**Tryptophanamide**

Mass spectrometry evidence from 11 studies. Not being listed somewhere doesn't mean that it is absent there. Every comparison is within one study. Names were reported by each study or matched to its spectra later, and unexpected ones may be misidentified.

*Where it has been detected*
- feces (Homo sapiens)	2 studies
- blood serum (Homo sapiens)	1 study
- urine (Homo sapiens)	1 study
- liver (Macaca fascicularis)	1 study
- hepatic portal vein serum (Macaca fascicularis)	1 study
- blood plasma (Mus musculus)	1 study
- placenta (Mus musculus)	1 study
- urine (Mus musculus with Bacteroides thetaiotaomicron)	1 study
- urine (Mus musculus with Clostridium sporogenes)	1 study
- extensor digitorum longus muscle (Mus musculus)	1 study
- soleus muscle (Mus musculus)	1 study
- amniotic fluid (Rattus norvegicus)	1 study

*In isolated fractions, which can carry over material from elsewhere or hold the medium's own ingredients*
- SUM159PT cells, culture medium (Homo sapiens)	1 study

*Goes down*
- Crohn's disease vs healthy controls — human feces — 2.6-fold (n=27)
- TDO2 overexpression vs empty vector — conditioned culture medium of human SUM159PT breast cancer cells — 3-fold (n=3)